Title: 5-aminoimidazole-4-carboxamide ribonucleotide formyltransferase (5576840), Aedes aegypti

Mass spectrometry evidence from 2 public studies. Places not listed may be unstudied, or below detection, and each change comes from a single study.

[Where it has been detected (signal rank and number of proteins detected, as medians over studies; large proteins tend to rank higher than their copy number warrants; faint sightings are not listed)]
* embryo (Aedes aegypti with Wolbachia pipientis): #64 of 1000 (1 study)
* testis (Aedes aegypti with Wolbachia pipientis): #140 of 2400 (1 study)
* Aag-2 cells: #310 of 1400 (1 study)
* Aag-2 cells (Aedes aegypti with Chikungunya virus): #290 of 1300 (1 study)